Ssh3 – Protein phosphatase Slingshot homolog 3, Mus musculus [Q8K330]

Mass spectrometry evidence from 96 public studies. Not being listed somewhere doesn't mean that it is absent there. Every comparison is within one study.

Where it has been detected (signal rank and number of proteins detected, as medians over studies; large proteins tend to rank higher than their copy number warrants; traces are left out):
- IMG microglial cells  #1000 of 8100 (1 study)
- late 2-cell embryo  #1600 of 5200 (2 studies, 1400 to 1700)
- MII oocytes  #1700 of 5200 (2 studies, 1600 to 1700)
- late 1-cell embryo  #1800 of 5200 (2 studies, 1500 to 2100)
- Paneth cells  #1800 of 4600 (1 study)
- Paneth cells (Mus musculus with Salmonella enterica)  #1900 of 4600 (1 study)
- distal colon  #2200 of 6000 (1 study)
- Hepa 1-6 cells  #2600 of 7800 (1 study)
- proximal colon  #2400 of 5900 (1 study)
- small cell lung cancer cells  #2400 of 5700 (1 study)
- large intestine  #2700 of 7300 (1 study)
- thoracic aorta  #2900 of 7900 (1 study)
- glomeruli  #3300 of 9700 (1 study)
- oocytes  #2000 of 3600 (2 studies)
- intestinal crypts  #2200 of 4100 (1 study)
- γδT17 cells  #2700 of 6100 (1 study)
- kidney glomerulus  #3300 of 8800 (1 study)
- ileum  #2700 of 6100 (1 study)
- bone marrow-derived macrophages  #2900 of 6400 (4 studies, 2700 to 4800)
- colon  #3200 of 7500 (3 studies, 2500 to 3500)
- nucleus pulposus  #2400 of 4300 (1 study)
- iKras PDAC cells  #2700 of 5100 (1 study)
- colon epithelial cells  #3200 of 7300 (2 studies, 2800 to 3600)
- cultured microglia  #3200 of 7000 (1 study)
- full-grown oocytes  #2300 of 3400 (1 study)
- aorta  #2700 of 4600 (2 studies, 2400 to 3100)
- BV-2 cells  #3600 of 8100 (1 study)
- epididymal white adipose tissue  #2900 of 5300 (2 studies, 2500 to 3400)
- paw skin  #3400 of 6900 (2 studies, 3200 to 3600)
- kidney tubules  #3200 of 6100 (2 studies, 2900 to 3400)
- podocytes  #3500 of 7400 (1 study)
- mast cells  #3300 of 6600 (1 study)
- lung fibroblasts  #3500 of 7100 (1 study)
- stomach  #3700 of 7700 (3 studies, 2600 to 3900)
- ovary  #3800 of 7900 (1 study)
- alveolar macrophages  #2700 of 4000 (1 study)
- mIMCD3 cells  #3200 of 5400 (1 study)
- lung  #3800 of 7400 (8 studies, middle half 3200 to 4000)
- kidney  #3900 of 7700 (6 studies, 3300 to 6400)
- LM3 cells  #3400 of 5800 (1 study)
- preosteoclasts  #3400 of 5600 (1 study)
- small intestine epithelium  #3200 of 4900 (1 study)
- pancreatic cancer cells  #4000 of 7100 (1 study)
- colon (Mus musculus with Citrobacter rodentium)  #3300 of 4700 (1 study)
- intestine  #4300 of 8000 (1 study)
- CD8+ T cells  #4200 of 7700 (1 study)
- gonadal adipose tissue  #3900 of 6400 (1 study)
- spinal cord macrophages  #4500 of 8400 (1 study)
- intestinal epithelial cells  #4300 of 7300 (1 study)
- small intestine  #4000 of 6000 (2 studies, 3200 to 4700)
- spleen  #4700 of 8100 (5 studies, 3300 to 4900)
- subcutaneous white adipose tissue  #4000 of 6100 (1 study)
- N9 microglia  #4100 of 6300 (1 study)
- visceral adipose tissue  #4900 of 8700 (1 study)
- mini-oocytes  #4100 of 6000 (1 study)
- fibroblasts  #4700 of 7900 (1 study)
- pancreas  #4700 of 7900 (1 study)
- pancreatic islets  #4900 of 8400 (3 studies, 3800 to 5100)
- subcutaneous adipose tissue  #5000 of 8700 (1 study)
- peritoneal macrophages  #4500 of 6800 (1 study)
- brain  #5300 of 9400 (3 studies, 4800 to 6100)
- splenic red pulp macrophages  #4400 of 6400 (1 study)
- liver  #4800 of 7300 (7 studies, 3100 to 6800)
- microglia  #4800 of 7400 (1 study)
- striatum  #5300 of 8800 (1 study)
- cortex  #4700 of 6700 (1 study)
- thymus  #5200 of 8000 (1 study)
- dorsal root ganglion  #5500 of 8800 (2 studies, 5200 to 5800)
- thalamus  #6200 of 8800 (1 study)

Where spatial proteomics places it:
- cytoplasm  liver

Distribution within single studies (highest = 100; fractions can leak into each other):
- 4-cell embryo 100, 8-cell embryo 86, late 2-cell embryo 83, morula 80, down to blastocyst 36
- cultured microglia 100, BV-2 cells 94, microglia 21
- stomach 100, large intestine 99, lung 84, spleen 77, down to brain 43
- paw skin 100, dorsal root ganglion 46, dorsal spinal cord 7

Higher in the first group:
- TLR9 ligand added vs none, in wild-type B cells stimulated with anti-IgM and anti-CD40 — splenic CD23+ B cells from mice, purified and stimulated in vitro — 1.4x (n=4)
- TLR9 ligand added vs none, in Rock1 knockout B cells stimulated with anti-IgM and anti-CD40 — splenic CD23+ B cells from mice, purified and stimulated in vitro — 1.5x (n=4)
- Dot1l knockout vs wild type — mouse CD8 T cells activated and expanded in culture for 8 days — 1.7x (n=4)
- Neisseria OMVs (50 µg/mL, 24 h) vs PBS — mouse macrophages in culture — 2x (n=3)

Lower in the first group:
- anti-IgM + anti-CD40 (40 h) vs naive — B cells purified from lymph nodes of adult C57BL/6 mice — quantified only in naive (n=3)
- wild-type C. rodentium-attached cells (6 dpi) vs uninfected — EpCAM+ colonic epithelial cells sorted from distal colon of C57BL/6 mice — 5.3x (n=3)
- CRM12 C. rodentium-attached cells (6 dpi) vs uninfected — EpCAM+ colonic epithelial cells sorted from distal colon of C57BL/6 mice — 4.1x (n=3)
- C. rodentium-attached vs non-attached cells, wild-type infection at 6 dpi — EpCAM+ colonic epithelial cells sorted from distal colon of C57BL/6 mice — 2.2x (n=3)
- C. rodentium-attached vs non-attached cells, CRM12 infection at 6 dpi — EpCAM+ colonic epithelial cells sorted from distal colon of C57BL/6 mice — 2.2x (n=3)
- CYLD-deficient vs wild-type, day 3 of reprogramming — mouse embryonic fibroblasts and early iPSC colonies during reprogramming with Yamanaka factors — 3.3x (n=3)
- CYLD-deficient vs wild-type, day 4 of reprogramming — mouse embryonic fibroblasts and early iPSC colonies during reprogramming with Yamanaka factors — 4.5x (n=3)
- IL-4 vs untreated — cultured primary mouse mast cells — 1.8x (n=4)
- IgE and IL-4 vs untreated — cultured primary mouse mast cells — 1.5x (n=4)
- 8F mini-oocytes (day 21) vs in vivo fully grown oocytes — oocyte-like cells (mini-oocytes) induced in culture from mouse embryonic stem cells vs fully grown oocytes collected from ovaries of mice — quantified only in In vivo oocytes (n=3)

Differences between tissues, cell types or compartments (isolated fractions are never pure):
- MoVes vs small EVs — extracellular vesicles from mouse 4T1 breast cancer cells — 2.6x higher (n=3)

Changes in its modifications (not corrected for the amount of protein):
- S38 phosphorylation (Q8K330): Dp1Tyb (three Dyrk1a copies) vs Dp1Tyb with Dyrk1a reduced to two copies — embryonic hearts of E13.5 mice — 1.5x higher (n=5)
- S38 phosphorylation (Q8K330): 32 °C vs 37 °C, both in 350 mOsm/l medium — quiescent primary lung fibroblasts from mice, grown to confluence in culture — 1.9x lower (n=2)
- S560 and/or S561 phosphorylation (Q8K330): EPO vs untreated, wild-type JAK2 — mouse Ba/F3 pro-B cells expressing JAK2 — 1.8x lower (n=4)
- S560 and/or S561 phosphorylation (Q8K330): ruxolitinib and EPO vs EPO alone, wild-type JAK2 — mouse Ba/F3 pro-B cells expressing JAK2 — 1.7x higher (n=4)
- S639 phosphorylation (Q8K330): JAK2 V617F vs wild-type JAK2, both untreated — mouse Ba/F3 pro-B cells expressing JAK2 — 3.2x lower (n=4)
- S9 phosphorylation (Q8K330): MEK inhibitor vs DMSO — mouse Ba/F3 pro-B cells expressing JAK2 V617F — 1.8x higher (n=4)
- S9 phosphorylation (Q8K330): HBSS starvation (1 h) vs fed DMEM, in ULK1-re-expressing cells — ULK1/ULK2 double knockout mouse embryonic fibroblasts — 1.6x higher (n=5)
- S9 phosphorylation (Q8K330): long-acting glucagon analogue vs vehicle, chow diet — liver of mice — 1.7x lower (n=4)
- S9 phosphorylation (Q8K330): Fgfr2 lacking exon 18 vs full-length Fgfr2 — mouse NMuMG mammary epithelial cells stably expressing the indicated construct — 1.7x lower (n=4)